## LAS1L, LAS1 like, ribosome biogenesis factor in Chlorocebus sabaeus [A0A0D9RHQ4]

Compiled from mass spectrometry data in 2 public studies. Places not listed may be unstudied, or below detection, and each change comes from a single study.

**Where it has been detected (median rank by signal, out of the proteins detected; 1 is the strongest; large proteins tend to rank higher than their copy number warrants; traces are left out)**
COS-7 cells  rank 2000 of 7900 (1 study)
Vero E6 cells  rank 1900 of 6100 (1 study)
Vero E6 cells (Chlorocebus sabaeus with Severe acute respiratory syndrome coronavirus 2)  rank 2200 of 6100 (1 study)